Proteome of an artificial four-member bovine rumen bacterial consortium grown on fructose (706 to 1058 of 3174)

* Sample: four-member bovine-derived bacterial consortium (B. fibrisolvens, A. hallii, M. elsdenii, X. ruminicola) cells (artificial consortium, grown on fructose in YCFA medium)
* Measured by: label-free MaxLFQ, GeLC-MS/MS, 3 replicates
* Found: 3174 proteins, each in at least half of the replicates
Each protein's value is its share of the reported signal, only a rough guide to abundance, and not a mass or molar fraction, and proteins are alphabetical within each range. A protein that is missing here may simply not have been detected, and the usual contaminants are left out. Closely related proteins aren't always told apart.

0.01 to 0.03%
* AVO73481.1 (flavodoxin family protein) from Megasphaera elsdenii
* AVO73491.1 (hypothetical protein C6362_00145) from Megasphaera elsdenii
* AVO73492.1 (50S ribosomal protein L27) from Megasphaera elsdenii
* AVO73518.1 (molecular chaperone DnaJ) from Megasphaera elsdenii
* AVO73567.1 (transcription termination/antitermination protein NusA) from Megasphaera elsdenii
* AVO73568.1 (ribosome maturation factor RimP) from Megasphaera elsdenii
* AVO73571.1 (dephospho-CoA kinase) from Megasphaera elsdenii
* AVO73590.1 (cysteine--tRNA ligase) from Megasphaera elsdenii
* AVO73591.1 (glutamate--tRNA ligase) from Megasphaera elsdenii
* AVO73661.1 (flavin reductase family protein) from Megasphaera elsdenii
* AVO73687.1 (threonine ammonia-lyase) from Megasphaera elsdenii
* AVO73697.1 (hypothetical protein C6362_01300) from Megasphaera elsdenii
* AVO73709.1 (pyruvate carboxylase) from Megasphaera elsdenii
* AVO73762.1 (nitronate monooxygenase) from Megasphaera elsdenii
* AVO73789.1 (argininosuccinate synthase) from Megasphaera elsdenii
* AVO73791.1 (flavodoxin) from Megasphaera elsdenii
* AVO73821.1 (lysine--tRNA ligase) from Megasphaera elsdenii
* AVO73864.1 (hydroxyethylthiazole kinase) from Megasphaera elsdenii
* AVO73876.1 (cell division protein SepF) from Megasphaera elsdenii
* AVO73912.1 (1-(5-phosphoribosyl)-5-[(5-phosphoribosylamino)methylideneamino]imidazole-4-carboxamide isomerase) from Megasphaera elsdenii
* AVO73913.1 (imidazole glycerol phosphate synthase subunit HisH) from Megasphaera elsdenii
* AVO73925.1 (D-alanyl-D-alanine carboxypeptidase) from Megasphaera elsdenii
* AVO73927.1 (Appr-1-p processing protein) from Megasphaera elsdenii
* AVO73944.1 (hypothetical protein C6362_02715) from Megasphaera elsdenii
* AVO73986.1 (hypothetical protein C6362_02950) from Megasphaera elsdenii
* AVO74007.1 (lactate utilization protein) from Megasphaera elsdenii
* AVO74050.1 (hypothetical protein C6362_03295) from Megasphaera elsdenii
* AVO74086.1 (phosphopyruvate hydratase) from Megasphaera elsdenii
* AVO74142.1 (YbaB/EbfC family nucleoid-associated protein) from Megasphaera elsdenii
* AVO74156.1 (NAD-dependent isocitrate dehydrogenase) from Megasphaera elsdenii
* AVO74175.1 (D-alanyl-D-alanine carboxypeptidase) from Megasphaera elsdenii
* AVO74178.1 (1-phosphofructokinase) from Megasphaera elsdenii
* AVO74181.1 (phosphoenolpyruvate--protein phosphotransferase) from Megasphaera elsdenii
* AVO74195.1 (copper-translocating P-type ATPase) from Megasphaera elsdenii
* AVO74202.1 (hypothetical protein C6362_04190) from Megasphaera elsdenii
* AVO74238.1 (D-cysteine desulfhydrase family protein) from Megasphaera elsdenii
* AVO74295.1 (FAD/NAD(P)-binding oxidoreductase) from Megasphaera elsdenii
* AVO74296.1 (NAD(P)/FAD-dependent oxidoreductase) from Megasphaera elsdenii
* AVO74415.1 (30S ribosomal protein S12) from Megasphaera elsdenii
* AVO74426.1 (30S ribosomal protein S19) from Megasphaera elsdenii
* AVO74440.1 (50S ribosomal protein L30) from Megasphaera elsdenii
* AVO74449.1 (30S ribosomal protein S11) from Megasphaera elsdenii
* AVO74456.1 (protein tyrosine phosphatase) from Megasphaera elsdenii
* AVO74457.1 (polysaccharide export protein) from Megasphaera elsdenii
* AVO74502.1 (ABC transporter ATP-binding protein) from Megasphaera elsdenii
* AVO74539.1 (PTS-dependent dihydroxyacetone kinase phosphotransferase subunit DhaM) from Megasphaera elsdenii
* AVO74547.1 (UDP-N-acetylglucosamine 1-carboxyvinyltransferase) from Megasphaera elsdenii
* AVO74566.1 (transketolase) from Megasphaera elsdenii
* AVO74593.1 (ACT domain-containing protein) from Megasphaera elsdenii
* AVO74623.1 (N-acetyltransferase) from Megasphaera elsdenii
* AVO74646.1 (arginine repressor) from Megasphaera elsdenii
* AVO74650.1 (4-hydroxy-tetrahydrodipicolinate synthase) from Megasphaera elsdenii
* AVO74660.1 (translation initiation factor IF-3) from Megasphaera elsdenii
* AVO74668.1 (phosphoribosylaminoimidazolecarboxamide formyltransferase) from Megasphaera elsdenii
* AVO74672.1 (30S ribosomal protein S16) from Megasphaera elsdenii
* AVO74761.1 (hypothetical protein C6362_07375) from Megasphaera elsdenii
* AVO74885.1 (nickel-dependent lactate racemase) from Megasphaera elsdenii
* AVO74907.1 (peptide chain release factor 1) from Megasphaera elsdenii
* AVO74939.1 (aldehyde dehydrogenase family protein) from Megasphaera elsdenii
* AVO74960.1 (Fe-S cluster assembly protein SufB) from Megasphaera elsdenii
* AVO74961.1 (SufD family Fe-S cluster assembly protein) from Megasphaera elsdenii
* AVO74965.1 (hypothetical protein C6362_08510) from Megasphaera elsdenii
* AVO74971.1 (threonine--tRNA ligase) from Megasphaera elsdenii
* AVO74999.1 (thiamine phosphate synthase) from Megasphaera elsdenii
* AVO75031.1 (RNA-binding protein) from Megasphaera elsdenii
* AVO75063.1 (30S ribosomal protein S15) from Megasphaera elsdenii
* AVO75067.1 (phosphopentomutase) from Megasphaera elsdenii
* AVO75094.1 (ATP-dependent chaperone ClpB) from Megasphaera elsdenii
* AVO75103.1 (electron transfer flavoprotein subunit alpha/FixB family protein) from Megasphaera elsdenii
* AVO75192.1 (ATP synthase F1 subunit delta) from Megasphaera elsdenii
* AVO75194.1 (ATP synthase F1 subunit gamma) from Megasphaera elsdenii
* AVO75196.1 (F0F1 ATP synthase subunit epsilon) from Megasphaera elsdenii
* AVO75197.1 (glycine--tRNA ligase subunit alpha) from Megasphaera elsdenii
* AVO75200.1 (50S ribosomal protein L19) from Megasphaera elsdenii
* AVO75218.1 (6-phosphofructokinase) from Megasphaera elsdenii
* AVO75232.1 (dihydroorotate dehydrogenase electron transfer subunit) from Megasphaera elsdenii
* AVO75233.1 (dihydroorotate dehydrogenase) from Megasphaera elsdenii
* AVO75253.1 (formate--tetrahydrofolate ligase) from Megasphaera elsdenii
* AVO75257.1 (hypothetical protein C6362_10060) from Megasphaera elsdenii
* AVO75317.1 (YicC family protein) from Megasphaera elsdenii
* AVO75328.1 (Stp1/IreP family PP2C-type Ser/Thr phosphatase) from Megasphaera elsdenii
* AVO75351.1 (peptidase M48) from Megasphaera elsdenii
* AVO75421.1 (cupin domain-containing protein) from Megasphaera elsdenii
* AVO75424.1 (nitroreductase) from Megasphaera elsdenii
* AVO75467.1 (phosphomethylpyrimidine synthase ThiC) from Megasphaera elsdenii
* AVO75489.1 (Asp-tRNA(Asn)/Glu-tRNA(Gln) amidotransferase subunit GatC) from Megasphaera elsdenii
* AVO75531.1 (ATP-dependent protease subunit HslV) from Megasphaera elsdenii
* AVO75552.1 (N-acetylmuramoyl-L-alanine amidase) from Megasphaera elsdenii
* AVO75553.1 (outer membrane insertion signal) from Megasphaera elsdenii
* AVO75600.1 (capsule assembly Wzi family protein) from Megasphaera elsdenii
* CCC72309.1 (putative arabinose 5-phosphate isomerase) from Megasphaera elsdenii
* CCC72812.1 (predicted: kinesin-like protein KIF15-like) from Megasphaera elsdenii
* CCC73906.1 (putative uncharacterized protein) from Megasphaera elsdenii
* CCC74056.1 (phosphoglucomutase/phosphomannomutase family protein) from Megasphaera elsdenii
* CCC74295.1 (peptide chain release factor 2) from Megasphaera elsdenii
* CS1A02G228800.1
* CS2A02G417800.1.cds1
* CS4D02G305100.1
* recA (Protein RecA) from Xylanibacter ruminicola
* SHH04414.1 (alpha-N-arabinofuranosidase) from Butyrivibrio fibrisolvens
* SHH12726.1 (oligopeptide transport system ATP-binding protein) from Butyrivibrio fibrisolvens
* SHH12883.1 (oligoendopeptidase F) from Butyrivibrio fibrisolvens
* SHH13877.1 (Protein of unknown function) from Butyrivibrio fibrisolvens
* SHH41887.1 (orotate phosphoribosyltransferase) from Butyrivibrio fibrisolvens
* SHH42765.1 (ACT domain-containing protein) from Butyrivibrio fibrisolvens
* SHH42980.1 (Nicotinamidase-related amidase) from Butyrivibrio fibrisolvens
* SHH43026.1 (nicotinate phosphoribosyltransferase) from Butyrivibrio fibrisolvens
* SHH43070.1 (NAD+ synthase) from Butyrivibrio fibrisolvens
* SHH43156.1 (Cobalamin synthesis protein cobW C-terminal domain-containing protein) from Butyrivibrio fibrisolvens
* SHH45713.1 (Multidrug efflux pump subunit AcrA (membrane-fusion protein)) from Butyrivibrio fibrisolvens
* SHH45800.1 (ABC-type glycerol-3-phosphate transport system, substrate-binding protein) from Butyrivibrio fibrisolvens
* SHH45879.1 (simple sugar transport system ATP-binding protein) from Butyrivibrio fibrisolvens
* SHH47599.1 (phosphate:acyl-[acyl carrier protein] acyltransferase) from Butyrivibrio fibrisolvens
* SHH47765.1 (fused signal recognition particle receptor) from Butyrivibrio fibrisolvens
* SHH48616.1 (5'-deoxynucleotidase) from Butyrivibrio fibrisolvens
* SHH48736.1 (ribose-phosphate pyrophosphokinase) from Butyrivibrio fibrisolvens
* SHH48863.1 (glycerol-3-phosphate dehydrogenase (NAD(P)+)) from Butyrivibrio fibrisolvens
* SHH52696.1 (PTS system, fructose-specific IIC component) from Butyrivibrio fibrisolvens
* SHH52740.1 (phosphocarrier protein) from Butyrivibrio fibrisolvens
* SHH52783.1 (phosphotransferase system, enzyme I, PtsI) from Butyrivibrio fibrisolvens
* SHH53941.1 (peptide/nickel transport system substrate-binding protein) from Butyrivibrio fibrisolvens
* SHH53993.1 (transcriptional repressor NrdR) from Butyrivibrio fibrisolvens
* SHH54163.1 (UDP-N-acetylmuramoylalanine--D-glutamate ligase) from Butyrivibrio fibrisolvens
* SHH55143.1 (TldD protein) from Butyrivibrio fibrisolvens
* SHH55323.1 (raffinose/stachyose/melibiose transport system substrate-binding protein) from Butyrivibrio fibrisolvens
* SHH56267.1 (tripartite ATP-independent transporter solute receptor, DctP family) from Butyrivibrio fibrisolvens
* SHH56809.1 (DNA-binding transcriptional regulator, MerR family) from Butyrivibrio fibrisolvens
* SHH66576.1 (4-deoxy-L-threo-5-hexosulose-uronate ketol-isomerase) from Butyrivibrio fibrisolvens
* SHH66913.1 (spermidine synthase) from Butyrivibrio fibrisolvens
* SHH67574.1 (anti-sigma B factor antagonist) from Butyrivibrio fibrisolvens
* SHH67973.1 (DNA-binding response regulator, OmpR family, contains REC and winged-helix (wHTH) domain) from Butyrivibrio fibrisolvens
* SHH68137.1 (DNA-binding transcriptional regulator, Lrp family) from Butyrivibrio fibrisolvens
* SHH68480.1 (galactokinase) from Butyrivibrio fibrisolvens
* SHH70512.1 (L-arabinose isomerase) from Butyrivibrio fibrisolvens
* SHH82445.1 (diaminopimelate decarboxylase) from Butyrivibrio fibrisolvens
* SHH82476.1 (DNA-binding transcriptional regulator, MocR family, contains an aminotransferase domain) from Butyrivibrio fibrisolvens
* SHH82946.1 (anthranilate synthase component 2) from Butyrivibrio fibrisolvens
* SHH83840.1 (tryptophan synthase beta chain) from Butyrivibrio fibrisolvens
* SHH84378.1 (NAD(P)H dehydrogenase (quinone)) from Butyrivibrio fibrisolvens
* SHH85202.1 (fructokinase) from Butyrivibrio fibrisolvens
* SHH85703.1 (alpha-N-arabinofuranosidase) from Butyrivibrio fibrisolvens
* SHH85878.1 (Beta-xylosidase) from Butyrivibrio fibrisolvens
* SHH87880.1 (purine-nucleoside phosphorylase) from Butyrivibrio fibrisolvens
* SHH87911.1 (5-methylthioadenosine/S-adenosylhomocysteine deaminase) from Butyrivibrio fibrisolvens
* SHH88488.1 (glutamyl-tRNA synthetase) from Butyrivibrio fibrisolvens
* SHH88752.1 (Cystathionine beta-lyase family protein involved in aluminum resistance) from Butyrivibrio fibrisolvens
* SHH89259.1 (putative multiple sugar transport system ATP-binding protein) from Butyrivibrio fibrisolvens
* SHH92960.1 (TIGR02687 family protein) from Butyrivibrio fibrisolvens
* SHH94296.1 (guanylate kinase) from Butyrivibrio fibrisolvens
* SHI03517.1 (hypothetical protein SAMN02745229_01335) from Butyrivibrio fibrisolvens
* SHI03572.1 (Glycosyltransferase involved in cell wall bisynthesis) from Butyrivibrio fibrisolvens
* SHI03632.1 (UDP-N-acetylglucosamine 4-epimerase) from Butyrivibrio fibrisolvens
* SHI03775.1 (carbamoyl-phosphate synthase large subunit) from Butyrivibrio fibrisolvens
* SHI03810.1 (dTDP-4-amino-4,6-dideoxygalactose transaminase) from Butyrivibrio fibrisolvens
* SHI04250.1 (Capsular polysaccharide biosynthesis protein) from Butyrivibrio fibrisolvens
* SHI04668.1 (large subunit ribosomal protein L9) from Butyrivibrio fibrisolvens
* SHI05094.1 (small subunit ribosomal protein S1) from Butyrivibrio fibrisolvens
* SHI10804.1 (glucosamine--fructose-6-phosphate aminotransferase (isomerizing)) from Butyrivibrio fibrisolvens
* SHI11586.1 (transcriptional regulator, TetR family) from Butyrivibrio fibrisolvens
* SHI11792.1 (RNA polymerase primary sigma factor) from Butyrivibrio fibrisolvens
* SHI11929.1 (histidyl-tRNA synthetase) from Butyrivibrio fibrisolvens
* SHI11967.1 (protein of unknown function) from Butyrivibrio fibrisolvens
* SHI12876.1 (ech hydrogenase subunit C) from Butyrivibrio fibrisolvens
* SHI13530.1 (Helix-turn-helix) from Butyrivibrio fibrisolvens
* SHI15347.1 (purine-binding chemotaxis protein CheW) from Butyrivibrio fibrisolvens
* SHI15366.1 (two-component system, chemotaxis family, response regulator CheB) from Butyrivibrio fibrisolvens
* SHI15464.1 (two-component system, chemotaxis family, response regulator CheY) from Butyrivibrio fibrisolvens
* SHI15795.1 (glucokinase) from Butyrivibrio fibrisolvens
* SHI17354.1 (flagellin) from Butyrivibrio fibrisolvens
* SHI17607.1 (hypothetical protein SAMN02745229_01871) from Butyrivibrio fibrisolvens
* SHI18556.1 (Beta-lactamase superfamily domain-containing protein) from Butyrivibrio fibrisolvens
* SHI18649.1 (hypothetical protein SAMN02745229_01955) from Butyrivibrio fibrisolvens
* SHI18727.1 (xylulose-5-phosphate/fructose-6-phosphate phosphoketolase) from Butyrivibrio fibrisolvens
* SHI19994.1 (glucuronate isomerase) from Butyrivibrio fibrisolvens
* SHI20000.1 (Uncharacterized conserved protein, contains tandem ACT domains) from Butyrivibrio fibrisolvens
* SHI20055.1 (UDP-N-acetylmuramoyl-tripeptide--D-alanyl-D-alanine ligase) from Butyrivibrio fibrisolvens
* SHI20062.1 (D-alanine-D-alanine ligase) from Butyrivibrio fibrisolvens
* SHI20431.1 (flagellar operon protein TIGR03826) from Butyrivibrio fibrisolvens
* SHI21856.1 (Acetyltransferase (GNAT) family protein) from Butyrivibrio fibrisolvens
* SHI21986.1 (Putative restriction endonuclease) from Butyrivibrio fibrisolvens
* SHI22836.1 (3-isopropylmalate/(R)-2-methylmalate dehydratase large subunit) from Butyrivibrio fibrisolvens
* SHI22849.1 (Chromosome partitioning ATPase, Mrp family, contains Fe-S cluster) from Butyrivibrio fibrisolvens
* SHI23062.1 (Uncharacterized spore protein YtfJ) from Butyrivibrio fibrisolvens
* SHI23347.1 (nicotinate-nucleotide adenylyltransferase) from Butyrivibrio fibrisolvens
* SHI24225.1 (redox-sensing transcriptional repressor) from Butyrivibrio fibrisolvens
* SHI24461.1 (indolepyruvate ferredoxin oxidoreductase beta subunit) from Butyrivibrio fibrisolvens
* SHI24479.1 (phenylacetate-CoA ligase) from Butyrivibrio fibrisolvens
* SHI24487.1 (Uncharacterized conserved protein, contains tandem ACT domains) from Butyrivibrio fibrisolvens
* SHI24512.1 (phenylalanyl-tRNA synthetase, alpha subunit) from Butyrivibrio fibrisolvens
* SHI25225.1 (arginyl-tRNA synthetase) from Butyrivibrio fibrisolvens
* SHI25410.1 (EDD domain protein, DegV family) from Butyrivibrio fibrisolvens
* SHI25540.1 (glycine hydroxymethyltransferase) from Butyrivibrio fibrisolvens
* SHI25865.1 (histidine triad (HIT) family protein) from Butyrivibrio fibrisolvens
* SHI25876.1 (SCP-2 sterol transfer family protein) from Butyrivibrio fibrisolvens
* SHI25992.1 (cysteine desulfurase / selenocysteine lyase) from Butyrivibrio fibrisolvens
* SHI26001.1 (Fe-S cluster assembly protein SufB) from Butyrivibrio fibrisolvens
* SHI26166.1 (hypothetical protein SAMN02745229_02534) from Butyrivibrio fibrisolvens
* SHI26302.1 (hypothetical protein SAMN02745229_02553) from Butyrivibrio fibrisolvens
* SHI26876.1 (preprotein translocase subunit SecA) from Butyrivibrio fibrisolvens
* SHI26968.1 (small subunit ribosomal protein S7) from Butyrivibrio fibrisolvens
* SHI27026.1 (large subunit ribosomal protein L22) from Butyrivibrio fibrisolvens
* SHI27198.1 (small subunit ribosomal protein S9) from Butyrivibrio fibrisolvens
* SHI27696.1 (phosphoribosylaminoimidazole-succinocarboxamide synthase) from Butyrivibrio fibrisolvens
* SHI27734.1 (PH domain-containing protein) from Butyrivibrio fibrisolvens
* SHI28472.1 (Glycerophosphoryl diester phosphodiesterase) from Butyrivibrio fibrisolvens
* SHI28493.1 (carbon storage regulator, CsrA) from Butyrivibrio fibrisolvens
* SHI28575.1 (pyruvate formate lyase activating enzyme) from Butyrivibrio fibrisolvens
* SHI28617.1 (Phosphomannomutase) from Butyrivibrio fibrisolvens
* SHI28895.1 (type III pantothenate kinase) from Butyrivibrio fibrisolvens
* SHI29052.1 (methionyl-tRNA synthetase) from Butyrivibrio fibrisolvens
* SHI29915.1 (trigger factor) from Butyrivibrio fibrisolvens
* SHI31646.1 (UDP-4-amino-4,6-dideoxy-N-acetyl-beta-L-altrosamine transaminase) from Butyrivibrio fibrisolvens
* SHI34871.1 (Alpha galactosidase A) from Butyrivibrio fibrisolvens
* SHI35611.1 (multiple sugar transport system substrate-binding protein) from Butyrivibrio fibrisolvens
* SHI36380.1 (pyrroline-5-carboxylate reductase) from Butyrivibrio fibrisolvens
* SHI36567.1 (Regulator of protease activity HflC, stomatin/prohibitin superfamily) from Butyrivibrio fibrisolvens
* SHI38533.1 (zinc-ribbon domain-containing protein) from Butyrivibrio fibrisolvens
* SHI38796.1 (dihydrofolate reductase) from Butyrivibrio fibrisolvens
* SHI38896.1 (thymidylate synthase) from Butyrivibrio fibrisolvens
* SHI39633.1 (methylenetetrahydrofolate dehydrogenase (NADP+) / methenyltetrahydrofolate cyclohydrolase) from Butyrivibrio fibrisolvens
* SHI43357.1 (Isoleucyl-tRNA synthetase) from Butyrivibrio fibrisolvens
* SHI43585.1 (aconitate hydratase) from Butyrivibrio fibrisolvens
* SHI46573.1 (phosphoribosylglycinamide formyltransferase-1) from Butyrivibrio fibrisolvens
* SHI47077.1 (arabinogalactan oligomer / maltooligosaccharide transport system permease protein) from Butyrivibrio fibrisolvens
* SHI47303.1 (phosphoribosylformylglycinamidine synthase) from Butyrivibrio fibrisolvens
* SHI47346.1 (carbamoyl-phosphate synthase small subunit) from Butyrivibrio fibrisolvens
* SHI48475.1 (leucyl-tRNA synthetase) from Butyrivibrio fibrisolvens
* SHI49208.1 (3-hydroxyacyl-[acyl-carrier-protein] dehydratase) from Butyrivibrio fibrisolvens
* SHI49907.1 (8-oxo-dGTP pyrophosphatase MutT, NUDIX family) from Butyrivibrio fibrisolvens
* SHI49958.1 (Nitroreductase) from Butyrivibrio fibrisolvens
* SHI50159.1 (tRNA (guanine-N7-)-methyltransferase) from Butyrivibrio fibrisolvens
* SHI52903.1 (beta-glucosidase) from Butyrivibrio fibrisolvens
* SHI53408.1 (F-type H+-transporting ATPase subunit b) from Butyrivibrio fibrisolvens
* SHI53463.1 (F-type H+-transporting ATPase subunit delta) from Butyrivibrio fibrisolvens
* SHI53562.1 (F-type H+-transporting ATPase subunit gamma) from Butyrivibrio fibrisolvens
* SHI55562.1 (alpha-N-arabinofuranosidase) from Butyrivibrio fibrisolvens
* SHI56063.1 (DNA gyrase subunit B) from Butyrivibrio fibrisolvens
* SHI56684.1 (chromosome partitioning protein, ParB family) from Butyrivibrio fibrisolvens
* SHI58092.1 (diguanylate cyclase (GGDEF) domain-containing protein) from Butyrivibrio fibrisolvens
* SHI59052.1 (ribosome-binding factor A) from Butyrivibrio fibrisolvens
* SHI59518.1 (NusB antitermination factor) from Butyrivibrio fibrisolvens
* SHI59675.1 (geranylgeranyl diphosphate synthase, type II) from Butyrivibrio fibrisolvens
* SHI61799.1 (glutamate-1-semialdehyde 2,1-aminomutase) from Butyrivibrio fibrisolvens
* SHI62044.1 (Protein N-acetyltransferase, RimJ/RimL family) from Butyrivibrio fibrisolvens
* SHI66880.1 (Methyltransferase domain-containing protein) from Butyrivibrio fibrisolvens
* SHI70475.1 (XTP/dITP diphosphohydrolase) from Butyrivibrio fibrisolvens
* SHI71044.1 (methylthioribose-1-phosphate isomerase) from Butyrivibrio fibrisolvens
* SHI71090.1 (carboxypeptidase Taq) from Butyrivibrio fibrisolvens
* SHI72715.1 (hypothetical protein SAMN02745229_03529) from Butyrivibrio fibrisolvens
* SHI72756.1 (SseB protein N-terminal domain-containing protein) from Butyrivibrio fibrisolvens
* SHI77965.1 (F-type H+-transporting ATPase subunit alpha) from Butyrivibrio fibrisolvens
* SHI82102.1 (ribose transport system ATP-binding protein) from Butyrivibrio fibrisolvens
* SHI90054.1 (UDP-N-acetylmuramoylalanyl-D-glutamate--2,6-diaminopimelate ligase) from Butyrivibrio fibrisolvens
* SHI90143.1 (peptide deformylase) from Butyrivibrio fibrisolvens
* SHI90179.1 (methionyl-tRNA formyltransferase) from Butyrivibrio fibrisolvens
* SHI91511.1 (Putative TM nitroreductase) from Butyrivibrio fibrisolvens
* SHI92549.1 (hypothetical protein SAMN02745229_03849) from Butyrivibrio fibrisolvens
* SHI92712.1 (ribokinase) from Butyrivibrio fibrisolvens
* SHI93598.1 (hypothetical protein SAMN02745229_03861) from Butyrivibrio fibrisolvens
* SHI94361.1 (diamine N-acetyltransferase) from Butyrivibrio fibrisolvens
* SHI97349.1 (hypothetical protein SAMN02745229_03920) from Butyrivibrio fibrisolvens
* SHI98309.1 (ATP-dependent Clp protease ATP-binding subunit ClpX) from Butyrivibrio fibrisolvens
* SHJ03314.1 (hypothetical protein SAMN02745229_04003) from Butyrivibrio fibrisolvens
* SHJ03929.1 (6,7-dimethyl-8-ribityllumazine synthase) from Butyrivibrio fibrisolvens
* SHJ05383.1 (SCP-2 sterol transfer family protein) from Butyrivibrio fibrisolvens
* SHJ06838.1 (Predicted acetyltransferase) from Butyrivibrio fibrisolvens
* SHJ06878.1 (Acetyltransferase (GNAT) family protein) from Butyrivibrio fibrisolvens
* SHJ07178.1 (Nitroreductase) from Butyrivibrio fibrisolvens
* SHJ10246.1 (glutamine synthetase) from Butyrivibrio fibrisolvens
* WP_005344625.1 (30S ribosomal protein S4)
* WP_013063028.1 (indolepyruvate oxidoreductase subunit beta)
* WP_013063036.1 (alpha-L-arabinofuranosidase) from Prevotella ruminicola
* WP_013063088.1 (ribosome-associated translation inhibitor RaiA)
* WP_013063092.1 (F0F1 ATP synthase subunit beta)
* WP_013063152.1 (elongation factor G) from Prevotella ruminicola
* WP_013063167.1 (OmpH family outer membrane protein)
* WP_013063311.1 (fumarylacetoacetate hydrolase family protein)
* WP_013063388.1 (glycoside hydrolase family 43 protein)
* WP_013063391.1 (translation initiation factor IF-3)
* WP_013063508.1 (oxaloacetate decarboxylase) from Prevotella ruminicola
* WP_013063522.1 (DUF4960 domain-containing protein)
* WP_013063542.1 (fumarate reductase/succinate dehydrogenase flavoprotein subunit) from Prevotella ruminicola
* WP_013063559.1 (aspartate kinase)
* WP_013063640.1 (pyruvate, phosphate dikinase) from Prevotella ruminicola
* WP_013063716.1 (UDP-glucose 4-epimerase GalE)
* WP_013063733.1 (SusD/RagB family nutrient-binding outer membrane lipoprotein) from Prevotella ruminicola
* WP_013063811.1 (2-oxoglutarate ferredoxin oxidoreductase subunit gamma)
* WP_013063848.1 (lipoprotein)
* WP_013063855.1 (acyl-CoA dehydrogenase) from Prevotella ruminicola
* WP_013063866.1 (glycine--tRNA ligase)
* WP_013064062.1 (type B 50S ribosomal protein L31)
* WP_013064074.1 (AhpC/TSA family protein)
* WP_013064198.1 (polyribonucleotide nucleotidyltransferase) from Prevotella ruminicola
* WP_013064277.1 (YicC family protein)
* WP_013064300.1 (RagB/SusD family nutrient uptake outer membrane protein) from Prevotella ruminicola
* WP_013064305.1 (RagB/SusD family nutrient uptake outer membrane protein) from Prevotella ruminicola
* WP_013064323.1 (cysteine synthase A)
* WP_013064382.1 (RagB/SusD family nutrient uptake outer membrane protein) from Prevotella ruminicola
* WP_013064392.1 (MBL fold metallo-hydrolase) from Prevotella ruminicola
* WP_013064423.1 (purine-nucleoside phosphorylase) from Prevotella ruminicola
* WP_013064431.1 (alpha-mannosidase) from Prevotella ruminicola
* WP_013064502.1 (NAD(P)H nitroreductase)
* WP_013064567.1 (glycine cleavage system protein GcvH)
* WP_013064571.1 (hypothetical protein) from Prevotella ruminicola
* WP_013064633.1 (TraB/GumN family protein)
* WP_013064705.1 (hypothetical protein) from Prevotella ruminicola
* WP_013064744.1 (50S ribosomal protein L15)
* WP_013064750.1 (TonB-dependent receptor) from Prevotella ruminicola
* WP_013064787.1 (beta-ketoacyl-ACP synthase II) from Prevotella ruminicola
* WP_013064845.1 (UDP-N-acetylmuramoyl-L-alanine--D-glutamate ligase)
* WP_013064926.1 (isoprenyl transferase) from Prevotella ruminicola
* WP_013065082.1 (DUF3127 domain-containing protein) from Prevotella ruminicola
* WP_013065084.1 (DNA-binding protein) from Prevotella ruminicola
* WP_013065116.1 (fumarate hydratase) from Prevotella ruminicola
* WP_013065130.1 (KpsF/GutQ family sugar-phosphate isomerase)
* WP_013065156.1 (serine--tRNA ligase)
* WP_013065198.1 (hypothetical protein) from Prevotella ruminicola
* WP_013065248.1 (MaoC family dehydratase)
* WP_013065318.1 (thioredoxin) from Prevotella ruminicola
* WP_013065372.1 (pyruvate:ferredoxin (flavodoxin) oxidoreductase)
* WP_013065385.1 (glycogen/starch synthase) from Prevotella ruminicola
* WP_013065389.1 (hypothetical protein) from Prevotella ruminicola
* WP_013065434.1 (chaperonin GroEL)
* WP_013065441.1 (energy transducer TonB) from Prevotella ruminicola
* WP_013065477.1 (fucose isomerase) from Prevotella ruminicola
* WP_013065478.1 (saccharopine dehydrogenase family protein)
* WP_013065490.1 (aminoacyl-histidine dipeptidase) from Prevotella ruminicola
* WP_013065500.1 (GDP-mannose 4,6-dehydratase)
* WP_013065531.1 (MoxR family ATPase)
* WP_013065548.1 (methylmalonyl-CoA mutase small subunit) from Prevotella ruminicola
* WP_013065574.1 (acetate kinase) from Prevotella ruminicola
* WP_013065668.1 (5-(carboxyamino)imidazole ribonucleotide mutase)
* WP_013065722.1 (sugar kinase)
* WP_013065731.1 (adenylosuccinate synthase) from Prevotella ruminicola
* WP_014016167.1 (alpha/beta fold hydrolase) from Megasphaera elsdenii
* WP_014016597.1 (NADH:flavin oxidoreductase) from Megasphaera elsdenii
* WP_021907063.1 (propanediol utilization microcompartment protein PduB)
* WP_021907834.1 (50S ribosomal protein L5)
* WP_028906567.1 (transcription termination/antitermination protein NusA)
* WP_033150812.1 (uracil phosphoribosyltransferase)
* WP_033150862.1 (bifunctional 4-hydroxy-2-oxoglutarate aldolase/2-dehydro-3-deoxy-phosphogluconate aldolase)
* WP_033151081.1 (16S rRNA (uracil(1498)-N(3))-methyltransferase)
* WP_041385833.1 (septum formation protein Maf) from Prevotella ruminicola
* WP_041385870.1 (glutathione peroxidase)
* WP_041386000.1 (FprA family A-type flavoprotein) from Prevotella ruminicola
* WP_041386844.1 (insulinase family protein) from Prevotella ruminicola
* WP_041386892.1 (TonB-dependent receptor) from Prevotella ruminicola
* WP_074683885.1 (hypothetical protein) from Prevotella ruminicola
* WP_096239477.1 (type I glyceraldehyde-3-phosphate dehydrogenase)
* WP_096241211.1 (elongation factor Tu) from Anaerobutyricum hallii
* WP_143040044.1 (phage regulatory protein/antirepressor Ant) from Prevotella ruminicola
* WP_143040162.1 (M13 family metallopeptidase) from Prevotella ruminicola
* WP_143040171.1 (hypothetical protein) from Prevotella ruminicola